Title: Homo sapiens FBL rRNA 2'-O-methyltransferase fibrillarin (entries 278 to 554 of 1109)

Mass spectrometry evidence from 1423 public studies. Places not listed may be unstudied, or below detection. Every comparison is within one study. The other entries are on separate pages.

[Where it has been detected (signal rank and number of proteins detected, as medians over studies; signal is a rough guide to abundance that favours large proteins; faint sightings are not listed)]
• glioblastoma stem cells [rank 350 of 2900 (2 studies, 320 to 380)]
• olfactory mucosa [rank 370 of 3300 (1 study)]
• SK-OV-3 cells [rank 430 of 4400 (4 studies, 240 to 670)]
• DKFZ-BT40 cells [rank 490 of 5600 (1 study)]
• Caco-2 cells (Homo sapiens with Severe acute respiratory syndrome coronavirus 2) [rank 460 of 5100 (4 studies, 370 to 920)]
• Ewing sarcoma xenograft tumors (Homo sapiens with Mus musculus) [rank 490 of 5600 (1 study)]
• SiHa cells (Homo sapiens with Human papillomavirus type 16) [rank 410 of 3900 (1 study)]
• PNT1A cells [rank 480 of 5300 (1 study)]
• Huh7 cells (Homo sapiens with Severe acute respiratory syndrome coronavirus 2) [rank 510 of 5900 (2 studies, 350 to 660)]
• TT cells [rank 590 of 8100 (1 study)]
• ChiPS4 cells [rank 410 of 3900 (1 study)]
• LM3 cells [rank 480 of 5300 (1 study)]
• LS174T cells [rank 460 of 4700 (2 studies, 290 to 620)]
• colorectal cancer organoids [rank 450 of 4600 (4 studies, 310 to 800)]
• MDA-MB-435 cells [rank 300 of 2000 (1 study)]
• astrocytes (Homo sapiens with Human immunodeficiency virus 1 with Severe acute respiratory syndrome coronavirus 2) [rank 500 of 5600 (1 study)]
• NT2 cells [rank 530 of 6100 (2 studies, 470 to 580)]
• 1411H cells [rank 310 of 2100 (1 study)]
• endometrial organoids [rank 220 of 1100 (1 study)]
• NB4 cells [rank 470 of 4900 (2 studies, 420 to 530)]
• SCC13 cells [rank 450 of 4400 (1 study)]
• PL-21 cells [rank 520 of 5700 (1 study)]
• AML cells [rank 530 of 5800 (4 studies, 170 to 920)]
• organotypic epidermis [rank 570 of 6700 (1 study)]
• HT-1080 cells [rank 500 of 5000 (5 studies, 250 to 590)]
• skin organoid epidermis [rank 590 of 7100 (1 study)]
• hematopoietic stem cells [rank 410 of 3500 (1 study)]
• SK-N-SH cells [rank 400 of 3300 (1 study)]
• SUP-T1 cells [rank 370 of 2700 (2 studies, 290 to 440)]
• ARPE-19 cells [rank 580 of 6600 (2 studies, 380 to 770)]
• 1BR3-hTERT cells [rank 610 of 7400 (1 study)]
• SK-N-SH cells (Homo sapiens with Japanese encephalitis virus) [rank 400 of 3200 (1 study)]
• HK-2 cells [rank 480 of 4600 (2 studies, 440 to 520)]
• HCCLM3 cells [rank 540 of 5800 (1 study)]
• OCI-Ly1 cells [rank 640 of 7900 (1 study)]
• KCNR cells [rank 670 of 8700 (1 study)]
• HPDE cells [rank 360 of 2500 (1 study)]
• BPH1 cells [rank 290 of 1600 (1 study)]
• JSQ-3 cells [rank 420 of 3300 (1 study)]
• C1R cells [rank 350 of 2200 (1 study)]
• oral squamous cell carcinoma [rank 500 of 4600 (1 study)]
• BT-549 cells [rank 570 of 5900 (4 studies, 200 to 970)]
• cholangiocytes [rank 640 of 7500 (1 study)]
• U-87 MG cells [rank 530 of 5200 (4 studies, 210 to 1100)]
• bronchial epithelial cells [rank 550 of 5500 (1 study)]
• MCF7 and T47D cells [rank 640 of 7400 (1 study)]
• ECRF24 cells [rank 430 of 3300 (1 study)]
• coronary artery endothelial cells [rank 470 of 3900 (4 studies, 390 to 550)]
• HSC-6 cells [rank 430 of 3200 (1 study)]
• bone marrow leukemic blasts [rank 350 of 2200 (1 study)]
• endothelial cells [rank 390 of 2700 (2 studies, 230 to 550)]
• umbilical cord blood [rank 350 of 2200 (1 study)]
• RPTEC/TERT1 cells [rank 480 of 4000 (1 study)]
• LN-18 cells [rank 360 of 2300 (1 study)]
• A549 cells (Homo sapiens with Influenza B virus) [rank 560 of 5300 (1 study)]
• U-937 cells [rank 540 of 4900 (7 studies, 280 to 830)]
• LNCaP cells [rank 540 of 5000 (8 studies, middle half 480 to 670)]
• SUM159PT cells [rank 580 of 5600 (6 studies, 180 to 1500)]
• PANC-1 and stellate cell co-culture [rank 360 of 2200 (1 study)]
• A2780 cells [rank 600 of 6100 (4 studies, 130 to 800)]
• MDA-MB-468 cells [rank 580 of 5600 (5 studies, 360 to 1400)]
• SEM cells [rank 700 of 8100 (1 study)]
• iPSC-derived endothelial cells [rank 640 of 6700 (1 study)]
• KM12 cells [rank 580 of 5500 (2 studies, 460 to 700)]
• Mono-Mac-6 cells [rank 600 of 6000 (1 study)]
• PeTa cells [rank 470 of 3700 (1 study)]
• ventricular zone [rank 400 of 2600 (1 study)]
• iPS cells [rank 490 of 3800 (4 studies, 440 to 720)]
• ovarian carcinoma [rank 530 of 4400 (1 study)]
• 2102Ep cells [rank 450 of 3200 (1 study)]
• myospheres [rank 400 of 2500 (1 study)]
• ACHN cells [rank 470 of 3400 (1 study)]
• SK-N-SH cells (Homo sapiens with West Nile virus) [rank 460 of 3200 (1 study)]
• choroid plexus organoids [rank 640 of 6300 (1 study)]
• NCH82 cells [rank 410 of 2600 (1 study)]
• kidney tubular epithelial cells [rank 780 of 9200 (1 study)]
• cardiac organoids [rank 590 of 5200 (2 studies, 440 to 740)]
• meibomian gland carcinoma cells [rank 500 of 3800 (1 study)]
• bronchial epithelial cells (Homo sapiens with Severe acute respiratory syndrome coronavirus 2) [rank 600 of 5400 (1 study)]
• astrocytes (Homo sapiens with Severe acute respiratory syndrome coronavirus 2) [rank 610 of 5600 (1 study)]
• ovarian clear cell carcinoma cells [rank 640 of 6100 (1 study)]
• medulloblastoma [rank 720 of 7700 (2 studies, 690 to 760)]
• PC-3 and PC-3M cells [rank 420 of 2600 (1 study)]
• pancreatic tumor epithelium [rank 470 of 3200 (1 study)]
• ovarian tumor [rank 710 of 7300 (3 studies, 640 to 790)]
• Patu-T cells [rank 440 of 2800 (1 study)]
• liver metastasis [rank 700 of 7000 (1 study)]
• HFF-1 cells (Homo sapiens with Human betaherpesvirus 5) [rank 600 of 5100 (1 study)]
• DU145 cells [rank 660 of 6200 (2 studies, 180 to 1100)]
• bronchial epithelial cells (Homo sapiens with Severe acute respiratory syndrome-related coronavirus) [rank 620 of 5400 (1 study)]
• peripheral blood mononuclear cells [rank 650 of 5900 (5 studies, 370 to 990)]
• AC16 cells (Homo sapiens with Severe acute respiratory syndrome coronavirus 2) [rank 560 of 4400 (1 study)]
• WM-266-4 cells [rank 420 of 2500 (1 study)]
• NCI-H838 cells [rank 470 of 3100 (1 study)]
• ReN-derived astrocytes [rank 410 of 2300 (1 study)]
• H1944 cells [rank 440 of 2700 (1 study)]
• A431/CCKBR cells [rank 500 of 3500 (1 study)]
• WM239A cells [rank 720 of 7200 (1 study)]
• skull bone marrow [rank 560 of 4300 (1 study)]
• Huh1 cells [rank 650 of 5900 (2 studies, 580 to 720)]
• pericytes (Homo sapiens with Severe acute respiratory syndrome coronavirus 2) [rank 690 of 6500 (1 study)]
• HPAF-II cells [rank 530 of 3800 (2 studies)]
• medulloblastoma tumor [rank 780 of 8300 (1 study)]
• transplanted colon organoids [rank 590 of 4700 (1 study)]
• urothelial tumor cells [rank 520 of 3700 (1 study)]
• OCI cells [rank 460 of 2900 (1 study)]
• U251 cells [rank 640 of 5400 (3 studies, 420 to 740)]
• maternal-fetal contact region [rank 300 of 1200 (1 study)]
• A549 cells (Homo sapiens with Severe acute respiratory syndrome coronavirus 2) [rank 550 of 4100 (4 studies, 360 to 890)]
• CHP-212 cells [rank 380 of 1900 (1 study)]
• spleen [rank 490 of 3200 (1 study)]
• urothelial tumoroids [rank 540 of 3800 (1 study)]
• lentoid bodies [rank 820 of 8700 (1 study)]
• OE33 cells [rank 590 of 4600 (2 studies, 530 to 660)]
• NB1 cells [rank 810 of 8300 (2 studies, 720 to 900)]
• pericytes (Homo sapiens with Human immunodeficiency virus 1 with Severe acute respiratory syndrome coronavirus 2) [rank 720 of 6500 (1 study)]
• fibroblasts [rank 670 of 5700 (6 studies, 170 to 1300)]
• Huh7 cells (Homo sapiens with SARS coronavirus) [rank 710 of 6500 (1 study)]
• differentiated neurons [rank 500 of 3200 (1 study)]
• neural progenitor cells [rank 560 of 4000 (6 studies, 140 to 1400)]
• THP-1 cells (Homo sapiens with Semliki Forest virus) [rank 630 of 4900 (1 study)]
• LS1034 cells [rank 800 of 7900 (1 study)]
• K029A cells [rank 730 of 6600 (1 study)]
• cancer cell lines [rank 750 of 6900 (2 studies, 610 to 880)]
• craniopharyngioma [rank 540 of 3600 (1 study)]
• MDA-MB-231 cells [rank 580 of 4200 (39 studies, middle half 400 to 870)]
• THP-1 cells [rank 620 of 4600 (18 studies, middle half 400 to 680)]
• colon organoids [rank 530 of 3300 (3 studies, 450 to 1500)]
• liver sinusoidal endothelial cells [rank 760 of 6800 (1 study)]
• A-498 cells [rank 670 of 5300 (2 studies, 590 to 750)]
• HepaRG cells [rank 430 of 2200 (1 study)]
• breast tumor [rank 530 of 3200 (9 studies, middle half 410 to 640)]
• LN-229 cells [rank 500 of 2900 (1 study)]
• HaCaT cells [rank 440 of 2300 (10 studies, middle half 420 to 620)]
• teratoma [rank 540 of 3400 (1 study)]
• low-grade serous ovarian cancer cells [rank 540 of 3400 (1 study)]
• iPSC-derived microglia [rank 750 of 6500 (3 studies, 330 to 1700)]
• brain organoids (Homo sapiens with Oropouche virus) [rank 680 of 5200 (1 study)]
• intracellular in epithelial cells (Pseudomonas aeruginosa with Homo sapiens) [rank 610 of 4200 (1 study)]
• UMRC-2 cells [rank 460 of 2400 (1 study)]
• U2OS cells [rank 640 of 4700 (19 studies, middle half 460 to 820)]
• A549 cells (Homo sapiens with Simian adenovirus Y25 with Severe acute respiratory syndrome coronavirus 2) [rank 760 of 6400 (1 study)]
• MAST109 cells [rank 890 of 8700 (1 study)]
• RPE1 cells [rank 520 of 3000 (5 studies, 290 to 810)]
• iPSC-derived neuronal cells [rank 840 of 7600 (1 study)]
• epidermis of skin equivalent [rank 580 of 3700 (1 study)]
• HBLAK cells [rank 470 of 2400 (1 study)]
• pelvis bone marrow [rank 710 of 5500 (1 study)]
• metastatic pancreatic ductal adenocarcinoma tumor [rank 810 of 7000 (1 study)]
• pancreatic stellate cells [rank 630 of 4200 (1 study)]
• lung microvascular endothelial cells [rank 660 of 4600 (1 study)]
• brain microvascular endothelial cells [rank 680 of 4900 (5 studies, 370 to 880)]
• Caki-1 cells [rank 460 of 2200 (3 studies, 380 to 680)]
• NUGC cells [rank 460 of 2200 (1 study)]
• prostate tumor xenograft [rank 380 of 1500 (1 study)]
• iPSC-derived neural cells [rank 890 of 8300 (1 study)]
• iPSC-derived neurons [rank 810 of 6800 (6 studies, 390 to 1300)]
• MCF10A cells [rank 580 of 3400 (11 studies, middle half 290 to 630)]
• iPSC-derived cardiomyocytes [rank 670 of 4600 (8 studies, middle half 440 to 960)]
• neuroepithelial stem cells [rank 560 of 3200 (1 study)]
• SNU-387 cells [rank 790 of 6300 (2 studies, 390 to 1200)]
• RT-112 cells [rank 500 of 2600 (2 studies, 400 to 610)]
• DKFZ-BT66 cells [rank 750 of 5700 (1 study)]
• trophectoderm stem cells [rank 540 of 3000 (1 study)]
• nasal mucosa [rank 630 of 4000 (1 study)]
• T24 cells [rank 660 of 4400 (4 studies, 580 to 860)]
• induced neurons [rank 770 of 5900 (5 studies, 180 to 1300)]
• tumor [rank 790 of 6200 (1 study)]
• H1975 cells [rank 550 of 3000 (1 study)]
• umbilical vein endothelial cells [rank 650 of 4100 (6 studies, 530 to 1600)]
• MCF7 cells [rank 650 of 4100 (36 studies, middle half 460 to 880)]
• HPAC cells [rank 500 of 2400 (3 studies, 350 to 640)]
• exocrine pancreas parenchyma [rank 510 of 2500 (1 study)]
• hepatic stellate cells [rank 820 of 6400 (1 study)]
• WM989-A6-G3 cells [rank 170 of 280 (1 study)]
• MKN cells [rank 480 of 2200 (1 study)]
• internal thoracic artery endothelial cells [rank 560 of 3000 (1 study)]
• BJ-5ta cells [rank 820 of 6400 (1 study)]
• HFFF-TERT fibroblasts (Homo sapiens with Vaccinia virus) [rank 860 of 6900 (2 studies, 820 to 900)]
• SK-N-SH cells (Homo sapiens with Severe acute respiratory syndrome coronavirus 2) [rank 700 of 4600 (1 study)]
• HFFF-TERT fibroblasts [rank 860 of 6900 (2 studies, 830 to 890)]
• SKOV3-IP1 cells [rank 820 of 6300 (1 study)]
• iPSC-derived cardioids [rank 700 of 4600 (1 study)]
• N/TERT keratinocytes [rank 710 of 4700 (1 study)]
• MUTZ-3 cells [rank 670 of 4200 (1 study)]
• ERα-CALUX cells [rank 720 of 4700 (1 study)]
• astrocytes [rank 660 of 4000 (3 studies, 620 to 690)]
• pelvis [rank 770 of 5400 (1 study)]
• UPMD2 cells [rank 590 of 3200 (1 study)]
• HPNE cells [rank 740 of 4900 (1 study)]
• olfactory neuroepithelial cells [rank 570 of 2900 (1 study)]
• AsPC-1 cells [rank 660 of 4000 (3 studies, 510 to 1100)]
• HMC3 cells [rank 950 of 8100 (2 studies, 510 to 1400)]
• pancreatic duct-like organoids [rank 760 of 5200 (2 studies, 540 to 980)]
• HSMM-C3 cells [rank 680 of 4100 (1 study)]
• kidney tubules [rank 750 of 5000 (1 study)]
• colorectal adenoma [rank 770 of 5200 (2 studies, 590 to 940)]
• embryoid bodies [rank 900 of 7200 (1 study)]
• Mast97 cells [rank 990 of 8700 (1 study)]
• PL45 cells [rank 530 of 2500 (1 study)]
• thyroid gland [rank 680 of 4100 (2 studies, 670 to 700)]
• SCC-25 cells [rank 610 of 3300 (1 study)]
• cortical plate [rank 540 of 2600 (1 study)]
• breast [rank 550 of 2600 (5 studies, 440 to 1600)]
• Caki-2 cells [rank 490 of 2100 (2 studies, 380 to 600)]
• cortical organoids [rank 760 of 4900 (4 studies, 470 to 1200)]
• bone marrow [rank 680 of 3800 (2 studies, 380 to 980)]
• KM12L4a cells [rank 820 of 5600 (1 study)]
• SW1990 cells [rank 910 of 7000 (1 study)]
• enteroids [rank 870 of 6300 (1 study)]
• UPMM3 cells [rank 620 of 3200 (1 study)]
• luminal progenitor cells [rank 840 of 5800 (1 study)]
• RERF-LC-KJ cells [rank 630 of 3300 (1 study)]
• NT2-D1 cells [rank 770 of 4800 (1 study)]
• A1847 cells [rank 730 of 4400 (1 study)]
• pancreatic neuroendocrine neoplasm [rank 930 of 7000 (1 study)]
• MelJuSo cells [rank 790 of 5000 (2 studies, 320 to 1300)]
• lung tumor [rank 770 of 4700 (5 studies, 480 to 1600)]
• 92-1 cells [rank 610 of 2900 (1 study)]
• melanoma [rank 960 of 7300 (3 studies, 650 to 1100)]
• RC-K8 cells [rank 990 of 7800 (1 study)]
• telencephalic organoids [rank 860 of 5900 (1 study)]
• VL-17A cells [rank 880 of 6100 (1 study)]
• microglia [rank 960 of 7200 (1 study)]
• keratinocytes [rank 720 of 4100 (6 studies, 440 to 1000)]
• pancreatic islets [rank 770 of 4700 (3 studies, 550 to 880)]
• neuroblastoma cells [rank 590 of 2700 (2 studies, 560 to 620)]
• HFF-1 cells [rank 780 of 4700 (4 studies, 650 to 920)]
• bladder cancer cell lines [rank 790 of 4900 (1 study)]
• GP2d cells [rank 900 of 6200 (1 study)]
• articular chondrocytes [rank 970 of 7200 (1 study)]
• endometrium [rank 720 of 4000 (1 study)]
• breast cell lines [rank 560 of 2300 (1 study)]
• stratum corneum [rank 680 of 3500 (1 study)]
• urothelial cells (Homo sapiens with BK polyomavirus) [rank 1000 of 7500 (1 study)]
• RMG-1 cells [rank 580 of 2500 (1 study)]
• HFFF2 cells (Homo sapiens with Human betaherpesvirus 5) [rank 960 of 6800 (1 study)]
• podocytes [rank 630 of 2900 (1 study)]
• Hs 578T cells [rank 880 of 5600 (2 studies, 290 to 1500)]
• HK-2 cells (Homo sapiens with Severe acute respiratory syndrome coronavirus 2) [rank 770 of 4300 (1 study)]
• retinal pigment epithelium [rank 990 of 7100 (1 study)]
• THP-1 macrophages [rank 740 of 4000 (10 studies, middle half 640 to 1000)]
• placental villi (Homo sapiens with Zika virus) [rank 670 of 3200 (1 study)]
• SK-MEL-239 cells [rank 800 of 4700 (1 study)]
• monocytes (Homo sapiens with Zika virus) [rank 630 of 2800 (1 study)]
• pancreas [rank 710 of 3600 (6 studies, 360 to 980)]
• HMEC-1 cells [rank 690 of 3300 (1 study)]
• amniotic fluid cells [rank 620 of 2700 (1 study)]
• urothelial cells [rank 1000 of 7500 (1 study)]
• SW1710 cells [rank 600 of 2500 (1 study)]
• placental villi [rank 680 of 3200 (1 study)]
• prostate [rank 820 of 4700 (2 studies, 720 to 920)]
• fibroblasts (Homo sapiens with human cytomegalovirus) [rank 980 of 6600 (1 study)]
• SUIT-2 cells [rank 580 of 2300 (2 studies, 430 to 720)]
• HFFF-TERT fibroblasts (Homo sapiens with human cytomegalovirus) [rank 920 of 5800 (1 study)]
• pluripotent stem cell-derived neurons [rank 770 of 4100 (1 study)]
• mesenchymal stem cells [rank 840 of 4800 (4 studies, 540 to 900)]
• glioblastoma cells [rank 860 of 5000 (6 studies, 360 to 4300)]
• head and neck squamous cell carcinoma tumor [rank 1200 of 9200 (1 study)]
• BT12 cells [rank 590 of 2400 (1 study)]
• A549-hACE2 cells (Homo sapiens with Severe acute respiratory syndrome coronavirus 2) [rank 1000 of 6700 (1 study)]
• adipose-derived stem cells [rank 680 of 3100 (1 study)]
• adrenal gland [rank 980 of 6300 (3 studies, 620 to 1300)]
• SGBS preadipocytes [rank 630 of 2600 (1 study)]
• epidermal keratinocytes [rank 670 of 2900 (3 studies, 370 to 730)]
• esophagus [rank 730 of 3400 (5 studies, 130 to 1200)]
• dermal microvascular endothelial cells [rank 1000 of 6700 (2 studies, 650 to 1400)]
• hTERT RPE-1 cells [rank 1100 of 7100 (3 studies, 640 to 1100)]
• Capan-2 cells [rank 610 of 2400 (3 studies, 560 to 810)]
• MKL-1 cells (Homo sapiens with Merkel cell polyomavirus) [rank 780 of 3900 (1 study)]
• AC16 cells [rank 1000 of 6500 (2 studies, 600 to 1400)]
• A549-hACE2 cells [rank 1000 of 6700 (1 study)]
• pheochromocytoma cells [rank 750 of 3600 (1 study)]
• triple-negative breast cancer cells [rank 600 of 2300 (1 study)]
• glioblastoma tumor [rank 700 of 3100 (1 study)]
• THP-1 cells (Homo sapiens with Mycobacterium marinum) [rank 700 of 3100 (1 study)]
• T47D cells [rank 880 of 4800 (7 studies, 350 to 2000)]